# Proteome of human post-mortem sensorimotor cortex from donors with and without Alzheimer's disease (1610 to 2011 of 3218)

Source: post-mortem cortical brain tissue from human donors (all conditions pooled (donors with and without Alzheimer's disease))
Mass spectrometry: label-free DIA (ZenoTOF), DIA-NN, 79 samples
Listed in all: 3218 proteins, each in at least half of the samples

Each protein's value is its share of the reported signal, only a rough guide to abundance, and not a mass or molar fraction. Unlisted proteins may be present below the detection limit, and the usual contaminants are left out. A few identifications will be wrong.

rank	gene_name	protein_name	abundance (ppm)
1610	UGGT1	UDP-glucose:glycoprotein glucosyltransferase 1	67
1611	CALU	Calumenin	67
1612	TFG	Protein TFG	67
1613	NT5DC3	5'-nucleotidase domain-containing protein 3	67
1614	PANK4	4'-phosphopantetheine phosphatase	67
1615	VPS45	Vacuolar protein sorting-associated protein 45	66
1616	OGT	UDP-N-acetylglucosamine--peptide N-acetylglucosaminyltransferase 110 kDa subunit	66
1617	LZTFL1	Leucine zipper transcription factor-like protein 1	66
1618	TGM2	Protein-glutamine gamma-glutamyltransferase 2	66
1619	PDCD10	Programmed cell death protein 10	66
1620	LGALS3BP	Galectin-3-binding protein	66
1621	OCIAD1	OCIA domain-containing protein 1	66
1622	PSMD13	26S proteasome non-ATPase regulatory subunit 13	66
1623	KIF3A	Kinesin-like protein KIF3A	66
1624	COX6B1	Cytochrome c oxidase subunit 6B1	66
1625	PTMS	Parathymosin	66
1626	IARS1	Isoleucine--tRNA ligase, cytoplasmic	66
1627	RTCA	RNA 3'-terminal phosphate cyclase	66
1628	RDX	Radixin	65
1629	WDR7	WD repeat-containing protein 7	65
1630	CHMP1A	Charged multivesicular body protein 1a	65
1631	HNRNPUL2	Heterogeneous nuclear ribonucleoprotein U-like protein 2	65
1632	BRSK1	Serine/threonine-protein kinase BRSK1	65
1633	NENF	Neudesin	65
1634	ESD	S-formylglutathione hydrolase	65
1635	DLG3	Disks large homolog 3	65
1636	CYFIP1	Cytoplasmic FMR1-interacting protein 1	65
1637	CRTC1	CREB-regulated transcription coactivator 1	65
1638	BRAF	Serine/threonine-protein kinase B-raf	65
1639	NDUFAF3	NADH dehydrogenase [ubiquinone] 1 alpha subcomplex assembly factor 3	65
1640	SHMT2	Serine hydroxymethyltransferase, mitochondrial	65
1641	C1QC	Complement C1q subcomponent subunit C	65
1642	EIF4B	Eukaryotic translation initiation factor 4B	65
1643	IRGQ	Immunity-related GTPase family Q protein	65
1644	DLGAP1	Disks large-associated protein 1	65
1645	CCDC92	Coiled-coil domain-containing protein 92	64
1646	DMAC2L	ATP synthase subunit s, mitochondrial	64
1647	NUDT21	Cleavage and polyadenylation specificity factor subunit 5	64
1648	RALY	RNA-binding protein Raly	64
1649	ARF4	ADP-ribosylation factor 4	64
1650	TTC9C	Tetratricopeptide repeat protein 9C	64
1651	RGS7BP	Regulator of G-protein signaling 7-binding protein	64
1652	STK39	STE20/SPS1-related proline-alanine-rich protein kinase	64
1653	ISOC1	Isochorismatase domain-containing protein 1	63
1654	BCKDHA	2-oxoisovalerate dehydrogenase subunit alpha, mitochondrial	63
1655	COPS5	COP9 signalosome complex subunit 5	63
1656	PAICS	Bifunctional phosphoribosylaminoimidazole carboxylase/phosphoribosylaminoimidazole succinocarboxamide synthetase	63
1657	ACAN	Aggrecan core protein	63
1658	GLRX	Glutaredoxin-1	63
1659	TRIM3	Tripartite motif-containing protein 3	63
1660	STX12	Syntaxin-12	63
1661	KIAA1217	Sickle tail protein homolog	63
1662	TBCC	Tubulin-specific chaperone C	62
1663	EIF2AK2	Interferon-induced, double-stranded RNA-activated protein kinase	62
1664	AGL	Glycogen debranching enzyme	62
1665	RPS6KA2	Ribosomal protein S6 kinase alpha-2	62
1666	PFDN2	Prefoldin subunit 2	62
1667	CBR4	3-oxoacyl-[acyl-carrier-protein] reductase	62
1668	COL18A1	Collagen alpha-1(XVIII) chain	62
1669	EIF3I	Eukaryotic translation initiation factor 3 subunit I	62
1670	DHX15	ATP-dependent RNA helicase DHX15	62
1671	CAMSAP2	Calmodulin-regulated spectrin-associated protein 2	62
1672	IMPA1	Inositol monophosphatase 1	62
1673	GATD1	Glutamine amidotransferase-like class 1 domain-containing protein 1	62
1674	PPM1H	Protein phosphatase 1H	61
1675	ITPKA	Inositol-trisphosphate 3-kinase A	61
1676	UBE2K	Ubiquitin-conjugating enzyme E2 K	61
1677	WASF3	Actin-binding protein WASF3	61
1678	PLEKHB1	Pleckstrin homology domain-containing family B member 1	61
1679	FECH	Ferrochelatase, mitochondrial	61
1680	PHACTR1	Phosphatase and actin regulator 1	61
1681	MACROH2A2	Core histone macro-H2A.2	61
1682	TIMM10	Mitochondrial import inner membrane translocase subunit Tim10	61
1683	SRGAP3	SLIT-ROBO Rho GTPase-activating protein 3	61
1684	CIAO2B	Cytosolic iron-sulfur assembly component 2B	61
1685	CTNND1	Catenin delta-1	61
1686	PDE2A	cGMP-dependent 3',5'-cyclic phosphodiesterase	61
1687	COPA	Coatomer subunit alpha	60
1688	CNTNAP2	Contactin-associated protein-like 2	60
1689	CNPY2	Protein canopy homolog 2	60
1690	PTPN23	Tyrosine-protein phosphatase non-receptor type 23	60
1691	USP7	Ubiquitin carboxyl-terminal hydrolase 7	60
1692	BBOX1	Gamma-butyrobetaine dioxygenase	60
1693	PICALM	Phosphatidylinositol-binding clathrin assembly protein	60
1694	XPO1	Exportin-1	60
1695	DIP2B	Disco-interacting protein 2 homolog B	60
1696	TRIM28	Transcription intermediary factor 1-beta	60
1697	GRK2	Beta-adrenergic receptor kinase 1	60
1698	ACSS1	Acetyl-coenzyme A synthetase 2-like, mitochondrial	60
1699	RBX1	E3 ubiquitin-protein ligase RBX1	60
1700	TSFM	Elongation factor Ts, mitochondrial	60
1701	NAXD	ATP-dependent (S)-NAD(P)H-hydrate dehydratase	60
1702	PSMB5	Proteasome subunit beta type-5	60
1703	C1QA	Complement C1q subcomponent subunit A	60
1704	CELF2	CUGBP Elav-like family member 2	59
1705	NHERF2	Na(+)/H(+) exchange regulatory cofactor NHE-RF2	59
1706	NME3	Nucleoside diphosphate kinase 3	59
1707	OSBP	Oxysterol-binding protein 1	59
1708	RAB23	Ras-related protein Rab-23	59
1709	GNB4	Guanine nucleotide-binding protein subunit beta-4	59
1710	SACM1L	Phosphatidylinositol-3-phosphatase SAC1	59
1711	GPHN	Gephyrin	59
1712	ARPP19	cAMP-regulated phosphoprotein 19	59
1713	COQ6	Ubiquinone biosynthesis monooxygenase COQ6, mitochondrial	59
1714	TTC1	Tetratricopeptide repeat protein 1	59
1715	LRRC57	Leucine-rich repeat-containing protein 57	59
1716	ERLIN2	Erlin-2	59
1717	TIMM50	Mitochondrial import inner membrane translocase subunit TIM50	59
1718	HSBP1	Heat shock factor-binding protein 1	59
1719	STRN3	Striatin-3	59
1720	MGLL	Monoglyceride lipase	59
1721	PLAA	Phospholipase A-2-activating protein	59
1722	RBP1	Retinol-binding protein 1	59
1723	EXOC4	Exocyst complex component 4	59
1724	AIP	AH receptor-interacting protein	59
1725	AHCY	Adenosylhomocysteinase	59
1726	ACSBG1	Long-chain-fatty-acid--CoA ligase ACSBG1	58
1727	DPM1	Dolichol-phosphate mannosyltransferase subunit 1	58
1728	RELCH	RAB11-binding protein RELCH	58
1729	PSMB3	Proteasome subunit beta type-3	58
1730	PABPN1	Polyadenylate-binding protein 2	58
1731	OPTN	Optineurin	58
1732	MYL6B	Myosin light chain 6B	58
1733	SRP54	Signal recognition particle subunit SRP54	58
1734	HPCAL4	Hippocalcin-like protein 4	58
1735	ABHD11	sn-1-specific diacylglycerol lipase ABHD11	58
1736	FERMT2	Fermitin family homolog 2	58
1737	OSBPL1A	Oxysterol-binding protein-related protein 1	58
1738	NMRAL1	NmrA-like family domain-containing protein 1	58
1739	PDE1C	Dual specificity calcium/calmodulin-dependent 3',5'-cyclic nucleotide phosphodiesterase 1C	58
1740	HIP1R	Huntingtin-interacting protein 1-related protein	58
1741	DNM2	Dynamin-2	57
1742	SNRPGP15	Putative small nuclear ribonucleoprotein G-like protein 15	57
1743	NUCB1	Nucleobindin-1	57
1744	IL16	Pro-interleukin-16	57
1745	EIF4A1	Eukaryotic initiation factor 4A-I	57
1746	EIF6	Eukaryotic translation initiation factor 6	57
1747	CMBL	Carboxymethylenebutenolidase homolog	57
1748	DGKZ	Diacylglycerol kinase zeta	57
1749	SCYL1	N-terminal kinase-like protein	57
1750	TRIM9	E3 ubiquitin-protein ligase TRIM9	57
1751	ARF5	ADP-ribosylation factor 5	57
1752	UBA5	Ubiquitin-like modifier-activating enzyme 5	57
1753	NRXN1	Neurexin-1	56
1754	RAP1GAP2	Rap1 GTPase-activating protein 2	56
1755	PPP5C	Serine/threonine-protein phosphatase 5	56
1756	HARS2	Histidine--tRNA ligase, mitochondrial	56
1757	FAM136A	Protein FAM136A	56
1758	LAMB2	Laminin subunit beta-2	56
1759	KHSRP	Far upstream element-binding protein 2	56
1760	VPS36	Vacuolar protein-sorting-associated protein 36	56
1761	OSBPL9	Oxysterol-binding protein-related protein 9	56
1762	ACSS3	Acyl-CoA synthetase short-chain family member 3, mitochondrial	56
1763	FUBP1	Far upstream element-binding protein 1	56
1764	RABGGTA	Geranylgeranyl transferase type-2 subunit alpha	56
1765	LRRC59	Leucine-rich repeat-containing protein 59	56
1766	BOLA2	BolA-like protein 2	56
1767	DAB2IP	Disabled homolog 2-interacting protein	56
1768	FAF2	FAS-associated factor 2	56
1769	GABARAPL1	Gamma-aminobutyric acid receptor-associated protein-like 1	56
1770	CHORDC1	Cysteine and histidine-rich domain-containing protein 1	56
1771	CDC42BPB	Serine/threonine-protein kinase MRCK beta	55
1772	NID1	Nidogen-1	55
1773	MYO1D	Unconventional myosin-Id	55
1774	SMS	Spermine synthase	55
1775	EFTUD2	116 kDa U5 small nuclear ribonucleoprotein component	55
1776	ACAT2	Acetyl-CoA acetyltransferase, cytosolic	55
1777	LRPAP1	Alpha-2-macroglobulin receptor-associated protein	55
1778	AVL9	Late secretory pathway protein AVL9 homolog	55
1779	TXNDC12	Thioredoxin domain-containing protein 12	55
1780	IAH1	Isoamyl acetate-hydrolyzing esterase 1 homolog	55
1781	NDUFB5	NADH dehydrogenase [ubiquinone] 1 beta subcomplex subunit 5, mitochondrial	55
1782	MCCC2	Methylcrotonoyl-CoA carboxylase beta chain, mitochondrial	55
1783	PBXIP1	Pre-B-cell leukemia transcription factor-interacting protein 1	55
1784	ICA1	Islet cell autoantigen 1	54
1785	RABGGTB	Geranylgeranyl transferase type-2 subunit beta	54
1786	COPB2	Coatomer subunit beta'	54
1787	MYH14	Myosin-14	54
1788	PAM16	Mitochondrial import inner membrane translocase subunit TIM16	54
1789	CUL5	Cullin-5	54
1790	LIN7B	Protein lin-7 homolog B	54
1791	EMC2	ER membrane protein complex subunit 2	54
1792	AIMP1	Aminoacyl tRNA synthase complex-interacting multifunctional protein 1	54
1793	PPCS	Phosphopantothenate--cysteine ligase	54
1794	TSNAX	Translin-associated protein X	54
1795	SCN3B	Sodium channel regulatory subunit beta-3	54
1796	SRSF10	Serine/arginine-rich splicing factor 10	54
1797	ARHGAP44	Rho GTPase-activating protein 44	54
1798	GRB2	Growth factor receptor-bound protein 2	54
1799	SNX27	Sorting nexin-27	54
1800	LIMK1	LIM domain kinase 1	53
1801	NUMBL	Numb-like protein	53
1802	PTPRD	Receptor-type tyrosine-protein phosphatase delta	53
1803	PLCD1	1-phosphatidylinositol 4,5-bisphosphate phosphodiesterase delta-1	53
1804	PDLIM5	PDZ and LIM domain protein 5	53
1805	DTNA	Dystrobrevin alpha	53
1806	GLRX3	Glutaredoxin-3	53
1807	KTN1	Kinectin	53
1808	RAB4B	Ras-related protein Rab-4B	53
1809	SRP72	Signal recognition particle subunit SRP72	53
1810	CD9	CD9 antigen	53
1811	HUWE1	E3 ubiquitin-protein ligase HUWE1	53
1812	MPC2	Mitochondrial pyruvate carrier 2	53
1813	TXNDC5	Thioredoxin domain-containing protein 5	53
1814	RAP2B	Ras-related protein Rap-2b	53
1815	NIT1	Deaminated glutathione amidase	52
1816	VGF	Neurosecretory protein VGF	52
1817	GDAP1L1	Ganglioside-induced differentiation-associated protein 1-like 1	52
1818	NUDCD3	NudC domain-containing protein 3	52
1819	PPM1F	Protein phosphatase 1F	52
1820	PRMT5	Protein arginine N-methyltransferase 5	52
1821	CARM1	Histone-arginine methyltransferase CARM1	52
1822	LYPLA2	Acyl-protein thioesterase 2	52
1823	GNG10	Guanine nucleotide-binding protein G(I)/G(S)/G(O) subunit gamma-10	52
1824	IMPDH2	Inosine-5'-monophosphate dehydrogenase 2	52
1825	PFDN5	Prefoldin subunit 5	52
1826	HRAS	GTPase HRas	52
1827	ISCA2	Iron-sulfur cluster assembly 2 homolog, mitochondrial	52
1828	LIMCH1	LIM and calponin homology domains-containing protein 1	52
1829	STRN	Striatin	52
1830	SRM	Spermidine synthase	52
1831	TMSB4X	Thymosin beta-4	52
1832	CASK	Peripheral plasma membrane protein CASK	52
1833	MACROD1	ADP-ribose glycohydrolase MACROD1	52
1834	ERLEC1	Endoplasmic reticulum lectin 1	52
1835	UCHL5	Ubiquitin carboxyl-terminal hydrolase isozyme L5	52
1836	ARHGAP23	Rho GTPase-activating protein 23	52
1837	NOVA1	RNA-binding protein Nova-1	52
1838	SNRNP200	U5 small nuclear ribonucleoprotein 200 kDa helicase	51
1839	D2HGDH	D-2-hydroxyglutarate dehydrogenase, mitochondrial	51
1840	LETM1	Mitochondrial proton/calcium exchanger protein	51
1841	CARS1	Cysteine--tRNA ligase, cytoplasmic	51
1842	MGST3	Glutathione S-transferase 3, mitochondrial	51
1843	CAMK4	Calcium/calmodulin-dependent protein kinase type IV	51
1844	MTMR1	Phosphatidylinositol-3-phosphate phosphatase MTMR1	51
1845	IGSF21	Immunoglobulin superfamily member 21	51
1846	MLLT11	Protein AF1q	51
1847	MAPK9	Mitogen-activated protein kinase 9	51
1848	RABL6	Rab-like protein 6	51
1849	DOC2A	Double C2-like domain-containing protein alpha	51
1850	YKT6	Synaptobrevin homolog YKT6	51
1851	SULT4A1	Sulfotransferase 4A1	51
1852	NAE1	NEDD8-activating enzyme E1 regulatory subunit	51
1853	UBL5	Ubiquitin-like protein 5	51
1854	RIMS3	Regulating synaptic membrane exocytosis protein 3	51
1855	GAPVD1	GTPase-activating protein and VPS9 domain-containing protein 1	50
1856	PTEN	Phosphatidylinositol 3,4,5-trisphosphate 3-phosphatase and dual-specificity protein phosphatase PTEN	50
1857	ALDH1A1	Aldehyde dehydrogenase 1A1	50
1858	TSN	Translin	50
1859	LAMP1	Lysosome-associated membrane glycoprotein 1	50
1860	EIF3B	Eukaryotic translation initiation factor 3 subunit B	50
1861	HDLBP	Vigilin	50
1862	UFM1	Ubiquitin-fold modifier 1	50
1863	GSTM1	Glutathione S-transferase Mu 1	50
1864	EXOC3	Exocyst complex component 3	50
1865	VPS51	Vacuolar protein sorting-associated protein 51 homolog	50
1866	GRIA2	Glutamate receptor 2	50
1867	CDC42EP1	Cdc42 effector protein 1	50
1868	SCFD1	Sec1 family domain-containing protein 1	50
1869	FAHD2A	Oxaloacetate tautomerase FAHD2A, mitochondrial	50
1870	PURB	Transcriptional regulator protein Pur-beta	50
1871	CC2D1A	Coiled-coil and C2 domain-containing protein 1A	50
1872	ACTR10	Actin-related protein 10	50
1873	CTPS1	CTP synthase 1	50
1874	DCUN1D1	DCN1-like protein 1	50
1875	DOCK3	Dedicator of cytokinesis protein 3	50
1876	PTGR3	Prostaglandin reductase 3	49
1877	CTSB	Cathepsin B	49
1878	AP1G1	AP-1 complex subunit gamma-1	49
1879	NPLOC4	Nuclear protein localization protein 4 homolog	49
1880	CZIB	CXXC motif containing zinc binding protein	49
1881	EIF4G2	Eukaryotic translation initiation factor 4 gamma 2	49
1882	NLN	Neurolysin, mitochondrial	49
1883	BCAT1	Branched-chain-amino-acid aminotransferase, cytosolic	49
1884	PRKAG1	5'-AMP-activated protein kinase subunit gamma-1	49
1885	SHTN1	Shootin-1	49
1886	MTCH2	Mitochondrial carrier homolog 2	49
1887	CPNE1	Copine-1	49
1888	GRSF1	G-rich sequence factor 1	49
1889	AP3S1	AP-3 complex subunit sigma-1	49
1890	VPS16	Vacuolar protein sorting-associated protein 16 homolog	49
1891	TSR2	Pre-rRNA-processing protein TSR2 homolog	49
1892	TJP1	Tight junction protein 1	49
1893	TNPO1	Transportin-1	49
1894	TNIK	TRAF2 and NCK-interacting protein kinase	49
1895	F8A1	40-kDa huntingtin-associated protein	49
1896	PDCD5	Programmed cell death protein 5	49
1897	MYO6	Unconventional myosin-VI	49
1898	SRR	Serine racemase	49
1899	BCAS3	BCAS3 microtubule associated cell migration factor	49
1900	ALCAM	CD166 antigen	49
1901	SNRNP70	U1 small nuclear ribonucleoprotein 70 kDa	48
1902	DARS2	Aspartate--tRNA ligase, mitochondrial	48
1903	GRPEL1	GrpE protein homolog 1, mitochondrial	48
1904	PTPRT	Receptor-type tyrosine-protein phosphatase T	48
1905	SLC6A17	Sodium-dependent neutral amino acid transporter SLC6A17	48
1906	AASDHPPT	L-aminoadipate-semialdehyde dehydrogenase-phosphopantetheinyl transferase	48
1907	CUL1	Cullin-1	48
1908	TACO1	Translational activator of cytochrome c oxidase 1	48
1909	SCAMP1	Secretory carrier-associated membrane protein 1	48
1910	PFDN4	Prefoldin subunit 4	48
1911	XPNPEP1	Xaa-Pro aminopeptidase 1	48
1912	S100A16	Protein S100-A16	48
1913	PPP1R14A	Protein phosphatase 1 regulatory subunit 14A	48
1914	POTEI	POTE ankyrin domain family member I	48
1915	PSME1	Proteasome activator complex subunit 1	48
1916	RBM39	RNA-binding protein 39	48
1917	PTCD3	Small ribosomal subunit protein mS39	48
1918	PMPCA	Mitochondrial-processing peptidase subunit alpha	48
1919	TRAPPC4	Trafficking protein particle complex subunit 4	48
1920	OCRL	Inositol polyphosphate 5-phosphatase OCRL	48
1921	THNSL1	Threonine synthase-like 1	48
1922	TMOD1	Tropomodulin-1	48
1923	TWF1	Twinfilin-1	48
1924	PTPRA	Receptor-type tyrosine-protein phosphatase alpha	48
1925	SORD	Sorbitol dehydrogenase	48
1926	ATP8A1	Phospholipid-transporting ATPase IA	48
1927	GLOD4	Glyoxalase domain-containing protein 4	48
1928	LAMTOR3	Ragulator complex protein LAMTOR3	47
1929	COQ9	Ubiquinone biosynthesis protein COQ9, mitochondrial	47
1930	EIF1	Eukaryotic translation initiation factor 1	47
1931	FIS1	Mitochondrial fission 1 protein	47
1932	PDK2	[Pyruvate dehydrogenase (acetyl-transferring)] kinase isozyme 2, mitochondrial	47
1933	WDR77	Methylosome protein WDR77	47
1934	TBCA	Tubulin-specific chaperone A	47
1935	KIF5B	Kinesin-1 heavy chain	47
1936	PPP2R5A	Serine/threonine-protein phosphatase 2A 56 kDa regulatory subunit alpha isoform	47
1937	MTFR1L	Mitochondrial fission regulator 1-like	47
1938	PRELP	Prolargin	47
1939	PPA2	Inorganic pyrophosphatase 2, mitochondrial	47
1940	EIF3G	Eukaryotic translation initiation factor 3 subunit G	47
1941	TAB1	TGF-beta-activated kinase 1 and MAP3K7-binding protein 1	47
1942	AK2	Adenylate kinase 2, mitochondrial	47
1943	ERBIN	Erbin	47
1944	QARS1	Glutamine--tRNA ligase	47
1945	MCEE	Methylmalonyl-CoA epimerase, mitochondrial	47
1946	PSMD9	26S proteasome non-ATPase regulatory subunit 9	47
1947	LY6H	Lymphocyte antigen 6H	47
1948	DIABLO	Diablo IAP-binding mitochondrial protein	47
1949	PCDH1	Protocadherin-1	47
1950	P2RX7	P2X purinoceptor 7	46
1951	CLSTN1	Calsyntenin-1	46
1952	ARL15	ADP-ribosylation factor-like protein 15	46
1953	MCCC1	Methylcrotonoyl-CoA carboxylase subunit alpha, mitochondrial	46
1954	DNPH1	5-hydroxymethyl-dUMP N-hydrolase	46
1955	TACC1	Transforming acidic coiled-coil-containing protein 1	46
1956	APEH	Acylamino-acid-releasing enzyme	46
1957	ARRB1	Beta-arrestin-1	46
1958	PRRT3	Proline-rich transmembrane protein 3	46
1959	GNAI3	Guanine nucleotide-binding protein G(i) subunit alpha-3	46
1960	SELENBP1	Methanethiol oxidase	46
1961	SPARCL1	SPARC-like protein 1	46
1962	WIPF2	WAS/WASL-interacting protein family member 2	46
1963	STK32C	Serine/threonine-protein kinase 32C	46
1964	GABBR1	Gamma-aminobutyric acid type B receptor subunit 1	46
1965	RETREG2	Reticulophagy regulator 2	46
1966	ASMTL	Probable bifunctional dTTP/UTP pyrophosphatase/methyltransferase protein	46
1967	CDK18	Cyclin-dependent kinase 18	46
1968	SPTB	Spectrin beta chain, erythrocytic	46
1969	MRPS34	Small ribosomal subunit protein mS34	46
1970	IQGAP1	Ras GTPase-activating-like protein IQGAP1	46
1971	TOMM22	Mitochondrial import receptor subunit TOM22 homolog	46
1972	MOB4	MOB-like protein phocein	46
1973	VPS13C	Intermembrane lipid transfer protein VPS13C	46
1974	SERPINB6	Serpin B6	45
1975	TRAPPC2L	Trafficking protein particle complex subunit 2-like protein	45
1976	RAB21	Ras-related protein Rab-21	45
1977	ALYREF	THO complex subunit 4	45
1978	NADK2	NAD kinase 2, mitochondrial	45
1979	LAMTOR1	Ragulator complex protein LAMTOR1	45
1980	VPS18	Vacuolar protein sorting-associated protein 18 homolog	45
1981	HTRA1	Serine protease HTRA1	45
1982	HNRNPAB	Heterogeneous nuclear ribonucleoprotein A/B	45
1983	TBC1D10B	TBC1 domain family member 10B	45
1984	DDX19A	ATP-dependent RNA helicase DDX19A	45
1985	TRAPPC6B	Trafficking protein particle complex subunit 6B	45
1986	PPFIA4	Liprin-alpha-4	45
1987	PAK3	Serine/threonine-protein kinase PAK 3	45
1988	EXOC1	Exocyst complex component 1	45
1989	SH3BGRL	Adapter SH3BGRL	45
1990	SERPINE2	Glia-derived nexin	45
1991	PNP	Purine nucleoside phosphorylase	45
1992	STXBP3	Syntaxin-binding protein 3	45
1993	HSDL1	Inactive hydroxysteroid dehydrogenase-like protein 1	45
1994	DUT	Deoxyuridine 5'-triphosphate nucleotidohydrolase, mitochondrial	45
1995	PMPCB	Mitochondrial-processing peptidase subunit beta	45
1996	RCAN1	Calcipressin-1	45
1997	ASPSCR1	Tether containing UBX domain for GLUT4	45
1998	INPP1	Inositol polyphosphate 1-phosphatase	45
1999	DIP2C	Disco-interacting protein 2 homolog C	45
2000	GGT7	Glutathione hydrolase 7	45
2001	LUZP1	Leucine zipper protein 1	44
2002	CDK14	Cyclin-dependent kinase 14	44
2003	MYLK	Myosin light chain kinase, smooth muscle	44
2004	ANKRD29	Ankyrin repeat domain-containing protein 29	44
2005	EIF3CL	Eukaryotic translation initiation factor 3 subunit C-like protein	44
2006	USP11	Ubiquitin carboxyl-terminal hydrolase 11	44
2007	CBS	Cystathionine beta-synthase	44
2008	APOOL	MICOS complex subunit MIC27	44
2009	PTBP2	Polypyrimidine tract-binding protein 2	44
2010	BPHL	Serine hydrolase BPHL	44
2011	MTMR2	Phosphatidylinositol-3,5-bisphosphate 3-phosphatase MTMR2	44